== GOLGA7 (Golgin A7) in Canis lupus ==

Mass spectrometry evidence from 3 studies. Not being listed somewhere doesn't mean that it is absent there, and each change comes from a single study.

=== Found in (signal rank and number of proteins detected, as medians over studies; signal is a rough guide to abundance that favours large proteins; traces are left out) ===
• endothelial colony-forming cells  #4100 of 7200 (1 study)

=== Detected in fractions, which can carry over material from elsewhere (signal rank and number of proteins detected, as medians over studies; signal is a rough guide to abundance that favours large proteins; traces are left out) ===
• dog uterine stromal cells, extracellular vesicles  #600 of 2200 (1 study)

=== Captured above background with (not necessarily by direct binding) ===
• anti-GFP pull-downs from MDCK-C7 cells expressing tagged human claudins or GFP | claudin 18.2 pull-down vs GFP alone | quantified only in Claudin 18.2 (n=4)